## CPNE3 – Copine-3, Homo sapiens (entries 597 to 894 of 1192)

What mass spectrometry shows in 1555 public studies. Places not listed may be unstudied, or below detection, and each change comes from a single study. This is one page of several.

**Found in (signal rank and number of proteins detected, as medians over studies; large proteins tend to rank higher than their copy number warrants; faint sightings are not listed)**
* H9 embryonic stem cells | rank 1100 of 4600 (1 study)
* inner limiting membrane | rank 440 of 670 (1 study)
* cancer cell lines | rank 1400 of 6900 (2 studies, 1300 to 1500)
* MCF7-TR cells | rank 600 of 1300 (1 study)
* DAOY cells | rank 1300 of 5900 (2 studies, 1100 to 1500)
* carotid artery | rank 790 of 2200 (1 study)
* ERα-CALUX cells | rank 1200 of 4700 (1 study)
* intermediate monocytes | rank 1100 of 4100 (1 study)
* lung endothelial cells | rank 1600 of 8500 (1 study)
* mature monocyte-derived dendritic cells | rank 1100 of 3800 (1 study)
* SCaBER cells | rank 1300 of 5400 (1 study)
* outer annulus fibrosus | rank 670 of 1500 (1 study)
* Calu-3 cells | rank 1500 of 7400 (2 studies, 790 to 2200)
* iPSC-derived endothelial cells | rank 1400 of 6700 (1 study)
* umbilical vein endothelial cells | rank 1100 of 4100 (6 studies, 880 to 1400)
* white matter | rank 880 of 2600 (5 studies, 530 to 1400)
* MDA-MB-231-LM2 cells | rank 1300 of 5600 (1 study)
* Caco-2 cells (Homo sapiens with Severe acute respiratory syndrome coronavirus 2) | rank 1200 of 5100 (4 studies, 580 to 1400)
* sural nerve | rank 520 of 920 (1 study)
* platelets | rank 1000 of 3300 (6 studies, 740 to 1700)
* OCI cells | rank 930 of 2900 (1 study)
* PANC-1 and stellate cell co-culture | rank 810 of 2200 (1 study)
* dentate gyrus | rank 1200 of 4900 (1 study)
* myoblasts | rank 900 of 2700 (2 studies, 740 to 1100)
* MIA PaCa-2 cells | rank 1300 of 5600 (10 studies, middle half 1100 to 1500)
* skin tumor | rank 1400 of 6500 (1 study)
* CFPAC-1 cells | rank 830 of 2300 (1 study)
* LM3 cells | rank 1300 of 5300 (1 study)
* bronchial epithelial cells | rank 1100 of 3600 (2 studies, 1000 to 1100)
* U937 cells | rank 1300 of 5400 (6 studies, 1000 to 1500)
* liver endothelial cells | rank 1600 of 8400 (1 study)
* 451Lu cells | rank 1100 of 4000 (1 study)
* inner annulus fibrosus | rank 550 of 970 (1 study)
* iPSC-derived cardiomyocyte differentiation culture | rank 1200 of 4400 (1 study)
* endometrial organoids | rank 570 of 1100 (1 study)
* AC16 cells (Homo sapiens with Severe acute respiratory syndrome coronavirus 2) | rank 1200 of 4400 (1 study)
* lens capsule | rank 470 of 700 (2 studies, 350 to 590)
* monocyte-derived mature dendritic cells | rank 1100 of 3900 (1 study)
* hepatocyte spheroids | rank 1000 of 3200 (3 studies, 640 to 1300)
* cerebral cortex | rank 1300 of 5500 (5 studies, 740 to 1700)
* BT-549 cells | rank 1400 of 5900 (4 studies, 600 to 1600)
* dermis | rank 750 of 1800 (2 studies, 530 to 970)
* HCC1937 cells | rank 1100 of 4100 (1 study)
* HFF cells infected with parasites (Toxoplasma gondii with Homo sapiens) | rank 1100 of 4000 (1 study)
* ML-2 cells | rank 1400 of 5800 (1 study)
* astrocytes | rank 1100 of 4000 (3 studies, 570 to 1500)
* mature monocyte-derived dendritic cells (Homo sapiens with human herpesvirus 1) | rank 1100 of 3800 (1 study)
* temporal lobe | rank 1100 of 3800 (1 study)
* ascending colon | rank 860 of 2300 (1 study)
* stem cell-derived cerebral organoids | rank 1300 of 5600 (1 study)
* kidney organoids | rank 1100 of 3800 (2 studies, 1000 to 1200)
* iPSC-derived myoblasts | rank 1400 of 5700 (1 study)
* monocyte-derived mature dendritic cells (Homo sapiens with Human alphaherpesvirus 1) | rank 1100 of 3900 (1 study)
* choroid plexus organoids | rank 1400 of 6300 (1 study)
* H1944 cells | rank 940 of 2700 (1 study)
* neuroblastoma cells | rank 1100 of 3800 (1 study)
* upper respiratory tract swabs (Homo sapiens with Severe acute respiratory syndrome coronavirus 2) | rank 630 of 1200 (1 study)
* A673 cells | rank 1400 of 5900 (2 studies, 1200 to 1600)
* iPSC-derived dopaminergic neurons | rank 1700 of 8800 (1 study)
* 1411H cells | rank 840 of 2100 (1 study)
* leukemic stem/progenitor cells | rank 1600 of 7800 (1 study)
* monocyte-derived macrophages | rank 1400 of 5700 (7 studies, 900 to 1600)
* lung airway cells | rank 710 of 1500 (1 study)
* ABC-1 cells | rank 1100 of 3300 (1 study)
* Capan-2 cells | rank 1100 of 3700 (2 studies, 670 to 1600)
* HFF-1 cells (Homo sapiens with Monkeypox virus) | rank 1000 of 3000 (1 study)
* induced neurons | rank 1400 of 5900 (5 studies, 800 to 1600)
* cardiac endothelial cells | rank 1700 of 8400 (1 study)
* mature monocyte-derived dendritic cells (Homo sapiens with human herpesvirus 2) | rank 1100 of 3800 (1 study)
* endometrium | rank 1200 of 4000 (1 study)
* telencephalic organoids | rank 1400 of 5900 (1 study)
* monocyte-derived mature dendritic cells (Homo sapiens with Human alphaherpesvirus 2) | rank 1200 of 3900 (1 study)
* coronary artery endothelial cells | rank 1000 of 3100 (3 studies, 480 to 1400)
* HFE cells | rank 760 of 1700 (1 study)
* kidney endothelial cells | rank 1700 of 8500 (1 study)
* hippocampus | rank 1200 of 4200 (3 studies, 910 to 1900)
* LM2 cells | rank 1600 of 7400 (1 study)
* OCI-AML2 cells | rank 1400 of 5200 (2 studies, 1200 to 1600)
* blood outgrowth endothelial cells | rank 1700 of 8300 (1 study)
* occipital cortex | rank 1200 of 3800 (1 study)
* seminal vesicle | rank 810 of 1800 (1 study)
* soleus muscle | rank 1100 of 3600 (1 study)
* renal proximal tubular epithelial cells | rank 1700 of 7500 (1 study)
* tumor | rank 1500 of 6200 (1 study)
* Hs68 cells | rank 650 of 1200 (1 study)
* SK-MEL-2 cells | rank 1500 of 6600 (1 study)
* trophectoderm stem cells | rank 1000 of 3000 (1 study)
* umbilical cord blood | rank 900 of 2200 (1 study)
* gingival crevicular fluid | rank 570 of 880 (1 study)
* RC-K8 cells | rank 1700 of 7800 (1 study)
* maternal-fetal contact region | rank 670 of 1200 (1 study)
* podocytes | rank 1000 of 2900 (1 study)
* bone marrow mesenchymal progenitor cells | rank 1100 of 3500 (1 study)
* THP-1 cells (Homo sapiens with Semliki Forest virus) | rank 1400 of 4900 (1 study)
* skeletal muscle fibers | rank 860 of 2000 (5 studies, 280 to 1500)
* dermal lymphatic endothelial cells | rank 1300 of 4600 (1 study)
* blood serum | rank 710 of 1300 (1 study)
* ovary | rank 1200 of 3600 (2 studies)
* THP-1 macrophages | rank 1400 of 4800 (8 studies, middle half 1100 to 1500)
* gastric tumor stroma | rank 770 of 1500 (1 study)
* peripheral blood leukocytes | rank 1200 of 4100 (1 study)
* alveolar type 2 epithelial cells | rank 990 of 2600 (1 study)
* coronary artery smooth muscle cells | rank 1200 of 3600 (2 studies, 990 to 1400)
* LN-18 cells | rank 930 of 2300 (1 study)
* carotid atherosclerotic plaque | rank 1100 of 3000 (2 studies, 1000 to 1100)
* renal proximal tubular epithelial cells (Homo sapiens with BK polyomavirus) | rank 1700 of 7500 (1 study)
* NUGC cells | rank 930 of 2200 (1 study)
* epidermis of skin equivalent | rank 1200 of 3700 (1 study)
* CD8+ T cell clones | rank 1000 of 2800 (1 study)
* C-33 A cells | rank 730 of 1400 (1 study)
* subcutaneous adipose tissue | rank 1100 of 3100 (4 studies, 450 to 1800)
* EOL-1 cells | rank 1500 of 5900 (1 study)
* B cells | rank 1100 of 2900 (3 studies, 960 to 2200)
* medulla oblongata | rank 1100 of 2900 (1 study)
* NCM460 cells | rank 730 of 1300 (1 study)
* WPMY-1 cells | rank 1100 of 3100 (1 study)
* testis | rank 1200 of 3900 (2 studies, 680 to 1800)
* skeletal muscle myotubes | rank 1200 of 3400 (2 studies, 990 to 1300)
* prefrontal cortex | rank 1800 of 8500 (1 study)
* stratum corneum | rank 1200 of 3500 (1 study)
* SUIT-2.028 cells | rank 840 of 1700 (1 study)
* dental plaque (microbial community with Homo sapiens) | rank 1000 of 2500 (1 study)
* EBC-1 cells | rank 1400 of 5000 (2 studies, 1200 to 1700)
* Hep3B2.1-7 cells | rank 1600 of 6600 (1 study)
* HCA2 fibroblasts | rank 900 of 2000 (1 study)
* thyroid | rank 900 of 1900 (3 studies, 830 to 1000)
* ME-1 cells | rank 1500 of 5800 (1 study)
* skeletal muscle | rank 1100 of 2800 (10 studies, middle half 920 to 1500)
* myotubes | rank 1000 of 2500 (3 studies, 880 to 1300)
* SNU-475 cells | rank 660 of 1000 (1 study)
* NCI-H1650 cells | rank 1200 of 3300 (1 study)
* SQ20B cells | rank 1200 of 3200 (1 study)
* retina | rank 1300 of 4100 (2 studies, 1200 to 1500)
* HFFF2 cells (Homo sapiens with Human betaherpesvirus 5) | rank 1700 of 6800 (1 study)
* MOLT-4 cells | rank 1500 of 5600 (2 studies, 680 to 2400)
* pluripotent stem cell-derived neurons | rank 1300 of 4100 (1 study)
* hematopoietic stem cells | rank 1200 of 3500 (1 study)
* MV4-11 cells | rank 1700 of 6300 (6 studies, 780 to 2900)
* HGEK-16 gingival keratinocytes (Homo sapiens with Aggregatibacter aphrophilus with Aggregatibacter actinomycetemcomitans) | rank 1200 of 3300 (1 study)
* glioblastoma tumor | rank 1200 of 3100 (1 study)
* T-ALL cells | rank 1500 of 4800 (2 studies, 980 to 2000)
* cytotrophoblast progenitor cells | rank 1100 of 2900 (1 study)
* embryo | rank 740 of 1200 (1 study)
* CD4+ CAR-T cells | rank 1500 of 5100 (1 study)
* amygdala | rank 910 of 1700 (1 study)
* SGBS preadipocytes | rank 1100 of 2600 (1 study)
* rectal cancer | rank 1400 of 4000 (1 study)
* naive pluripotent stem cells | rank 1400 of 4300 (1 study)
* proximal tubular epithelial cells | rank 1800 of 6400 (1 study)
* entorhinal cortex | rank 1500 of 4800 (1 study)
* hCMEC/D3 cells | rank 1600 of 5500 (2 studies, 1300 to 2000)
* monocytes | rank 1200 of 2900 (4 studies, 680 to 2100)
* endometrial stromal cells | rank 790 of 1300 (1 study)
* SK-MEL-239 cells | rank 1500 of 4700 (1 study)
* placental villi | rank 1300 of 3200 (1 study)
* brainstem organoids | rank 1200 of 3000 (1 study)
* KG-1a cells | rank 1700 of 6000 (1 study)
* CA1 region of hippocampus | rank 1600 of 5300 (1 study)
* K029A cells | rank 1800 of 6600 (1 study)
* tumor-associated macrophages | rank 1500 of 4700 (2 studies, 1500 to 1600)
* HK-2 cells (Homo sapiens with Severe acute respiratory syndrome coronavirus 2) | rank 1500 of 4300 (1 study)
* B-ALL cells | rank 970 of 1800 (1 study)
* THP-1 cells | rank 1600 of 4600 (18 studies, middle half 1400 to 2100)
* intestine | rank 1100 of 2400 (2 studies, 880 to 1300)
* SupT1 cells | rank 1100 of 2300 (1 study)
* hTERT-BJ-5ta fibroblasts | rank 1100 of 2300 (1 study)
* placental villi (Homo sapiens with Zika virus) | rank 1300 of 3200 (1 study)
* hESC-derived organoids | rank 2000 of 7200 (1 study)
* amniotic fluid cells | rank 970 of 1800 (3 studies, 780 to 1200)
* SNU-387 cells | rank 1900 of 6300 (2 studies, 1500 to 2300)
* perirhinal cortex | rank 1600 of 4900 (1 study)
* adrenal medulla | rank 1200 of 2400 (1 study)
* Huh-7 Lunet cells | rank 1200 of 2700 (1 study)
* sperm | rank 1400 of 3300 (8 studies, middle half 890 to 1600)
* hepatocyte-like cells | rank 1400 of 3300 (1 study)
* NBL-S cells | rank 1500 of 3900 (1 study)
* AMO-1 cells | rank 1500 of 3900 (2 studies, 1100 to 1900)
* HGEK-16 gingival keratinocytes (Homo sapiens with Aggregatibacter actinomycetemcomitans) | rank 1400 of 3300 (1 study)
* SCC61 cells | rank 1400 of 3300 (1 study)
* kidney tubules | rank 1700 of 5000 (1 study)
* HGEK-16 gingival keratinocytes | rank 1300 of 3100 (1 study)
* circulating osteoprogenitor cells | rank 1300 of 2900 (1 study)
* infected red blood cells (Plasmodium falciparum with Homo sapiens) | rank 1100 of 1900 (1 study)
* OVCAR-8 cells | rank 1600 of 4100 (2 studies, 1200 to 1900)
* dorsolateral prefrontal cortex | rank 1300 of 2800 (1 study)
* liver microtissues | rank 890 of 1300 (1 study)
* HGEK-16 gingival keratinocytes (Homo sapiens with Aggregatibacter aphrophilus) | rank 1400 of 3300 (1 study)
* gastric tumor tissue immune cells | rank 1000 of 1600 (1 study)
* iPSC-derived neural stem cells (Homo sapiens with Dengue virus) | rank 960 of 1500 (1 study)
* SKM-1 cells | rank 1900 of 6000 (1 study)
* semen | rank 1100 of 1800 (1 study)
* NLF cells | rank 1500 of 3600 (1 study)
* Huh7 cells (Homo sapiens with MERS coronavirus) | rank 2100 of 6900 (1 study)
* lymph node | rank 1100 of 2000 (1 study)
* Kasumi-1 cells | rank 1700 of 4500 (3 studies, 1600 to 2600)
* iPSC-derived neural stem cells (Homo sapiens with Zika virus) | rank 980 of 1500 (1 study)
* iPSC-derived midbrain dopaminergic neurons | rank 2100 of 6800 (2 studies, 1100 to 3100)
* PL-21 cells | rank 1900 of 5700 (1 study)
* type 2 skeletal muscle fibers | rank 1100 of 1900 (1 study)
* SIG-M5 cells | rank 2000 of 5800 (1 study)
* bone marrow stromal stem cells | rank 1600 of 3700 (1 study)
* iPSC-derived neural stem cells | rank 1000 of 1500 (1 study)
* aortic valve | rank 1600 of 3800 (1 study)
* acute myeloid leukemia cells | rank 1700 of 4300 (1 study)
* pluripotent stem cells | rank 2000 of 5600 (1 study)
* T2 cells | rank 1800 of 4700 (1 study)
* anus | rank 1400 of 2600 (1 study)
* differentiated neural progenitor cells | rank 2100 of 5900 (1 study)
* muscle-tendon tissue | rank 1500 of 3000 (1 study)
* MD55A3 cells | rank 2400 of 7700 (1 study)
* placenta | rank 1200 of 2000 (2 studies, 950 to 1500)
* mammary xenograft tumor (Homo sapiens with Mus musculus) | rank 2500 of 8100 (1 study)
* NCI-H23 cells | rank 2200 of 6100 (2 studies, 2100 to 2300)
* HBLAK cells | rank 1400 of 2400 (1 study)
* THP-1 macrophages (Homo sapiens with Vaccinia virus) | rank 2400 of 7200 (1 study)
* MKN45 cells | rank 1400 of 2400 (1 study)
* JeKo-1 cells | rank 2100 of 5500 (1 study)
* type 1 skeletal muscle fibers | rank 1200 of 1900 (1 study)
* breast cell lines | rank 1400 of 2300 (1 study)
* induced hepatocytes | rank 2200 of 5900 (1 study)
* MUTZ-3 cells | rank 1900 of 4200 (1 study)
* pheochromocytoma cells | rank 1700 of 3600 (1 study)
* cortical neurons | rank 1300 of 2200 (1 study)
* NUGC-4 cells | rank 1400 of 2300 (1 study)
* HepAD38 cells | rank 1900 of 4400 (1 study)
* hepatic progenitor cells | rank 1700 of 3400 (1 study)
* ChiPS4 cells | rank 1800 of 3900 (1 study)
* Huh7 cells (Homo sapiens with SARS coronavirus) | rank 2400 of 6500 (1 study)
* HEL cells | rank 2200 of 5500 (1 study)
* blastocyst | rank 2300 of 5800 (1 study)
* BJ fibroblasts | rank 1500 of 2500 (1 study)
* feces (microbial community with Homo sapiens) | rank 1700 of 3000 (1 study)
* SET-2 cells | rank 2400 of 5900 (1 study)
* ACH-3P cells | rank 1600 of 2600 (1 study)
* THP-1 cells (Homo sapiens with Mycobacterium marinum) | rank 1700 of 3100 (1 study)
* C3A cells | rank 1800 of 3400 (1 study)
* CuFi-5 cells | rank 2000 of 3700 (1 study)
* BT12 cells | rank 1600 of 2400 (1 study)
* premotor cortex | rank 2000 of 3700 (1 study)
* N/TERT-1 keratinocytes | rank 2700 of 6900 (1 study)
* intracellular in epithelial cells (Pseudomonas aeruginosa with Homo sapiens) | rank 2200 of 4200 (1 study)
* OCI-AML3 cells | rank 2200 of 4300 (3 studies, 1500 to 2400)
* SCC-25 cells | rank 1900 of 3300 (1 study)
* SeAx cells | rank 2000 of 3500 (1 study)
* imBMEP-A cells | rank 2000 of 3500 (1 study)
* bile duct | rank 2300 of 4600 (1 study)
* cultured adipocytes | rank 2700 of 6000 (1 study)
* intrahepatic cholangiocarcinoma cell lines | rank 1800 of 2700 (1 study)
* NT2-D1 cells | rank 2500 of 4800 (1 study)
* motor cortex | rank 2000 of 3000 (1 study)
* spleen | rank 2200 of 3200 (1 study)
* glioblastoma primary cells | rank 2200 of 3200 (1 study)
* meibomian gland carcinoma cells | rank 2500 of 3800 (1 study)
* lymphoma cell lines | rank 4100 of 9100 (1 study)
* HK-2 cells | rank 2900 of 4600 (2 studies, 2800 to 3100)
* 2-cell embryo | rank 3400 of 6100 (1 study)
* Mono-Mac-6 cells | rank 3400 of 6000 (1 study)
* temporal cortex | rank 3200 of 5300 (1 study)
* MM6 cells | rank 3500 of 5900 (1 study)

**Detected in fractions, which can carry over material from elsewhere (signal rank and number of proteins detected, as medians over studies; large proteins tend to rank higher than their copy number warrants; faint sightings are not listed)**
* SK-BR-3 cells, membranes | rank 42 of 2500 (1 study)
* cerebrospinal fluid, extracellular vesicles | rank 30 of 470 (1 study)
* HCT116 cells, extracellular vesicles | rank 90 of 1800 (1 study)
* LAPC-4 cells, extracellular vesicles | rank 160 of 5600 (1 study)
* skin, amyloid fibril extract | rank 97 of 1900 (1 study)
* IMR-90 cells, insoluble fraction | rank 240 of 7300 (1 study)
* neutrophils, cytosol | rank 110 of 980 (2 studies, 98 to 130)
* HEK293 cells, Sarkosyl-soluble fraction | rank 210 of 3300 (1 study)
* PC-3 cells, extracellular vesicles | rank 110 of 1000 (3 studies, 57 to 230)
* HEK293T cells, extracellular vesicles | rank 180 of 2300 (4 studies, 98 to 200)
* LNCaP cells, extracellular vesicles | rank 250 of 3800 (1 study)
* SW480 cells, extracellular vesicles | rank 190 of 2000 (1 study)
* fibroblasts, cytosol (Homo sapiens with Murine respirovirus) | rank 340 of 5900 (1 study)
* SK-N-AS cells, plasma membrane | rank 300 of 4400 (1 study)
* fibroblasts, cytosol | rank 360 of 6100 (1 study)
* HEK293 cells, cytosol | rank 300 of 3500 (1 study)
* RPMI 8226 cells, cell surface | rank 280 of 2900 (2 studies, 180 to 370)
* spinal cord, synaptoneurosomes | rank 390 of 5500 (1 study)
* saliva, extracellular vesicles | rank 180 of 1100 (1 study)
* adipocytes, extracellular vesicles | rank 170 of 920 (1 study)
* HUVEC, extracellular vesicles (Homo sapiens with Zika virus) | rank 140 of 660 (1 study)
* rhabdomyosarcoma cells, membranes | rank 370 of 4500 (1 study)
* brain, extracellular vesicles | rank 270 of 2400 (2 studies, 230 to 310)
* SK-N-BE(2)-C cells, plasma membrane | rank 400 of 4900 (1 study)
* amniotic fluid, extracellular vesicles | rank 340 of 3400 (3 studies, 290 to 650)
* metastatic melanoma tissue, extracellular vesicles | rank 460 of 6000 (1 study)
* MCF7 cells, extracellular vesicles | rank 230 of 1500 (4 studies, 78 to 770)
* Caco-2 cells, extracellular vesicles | rank 250 of 1700 (1 study)
* pancreatic cancer cell lines, cell surface | rank 380 of 3600 (1 study)
* Jurkat cells, nucleus | rank 280 of 1900 (1 study)
* H1299 cells, extracellular vesicles | rank 160 of 640 (1 study)
* BLaER1 cells, chromatin | rank 460 of 4800 (1 study)
* COLO 205 cells, extracellular vesicles | rank 310 of 2100 (1 study)
* C-33 A cells, cytoplasm | rank 320 of 2300 (1 study)
* DOK cells, migrasomes | rank 320 of 2300 (1 study)
* NGP cells, plasma membrane | rank 500 of 5500 (1 study)
* myoblasts, membranes | rank 370 of 3000 (1 study)
* ascites, extracellular vesicles | rank 370 of 2900 (1 study)
* urine, extracellular vesicles | rank 270 of 1500 (7 studies, 78 to 620)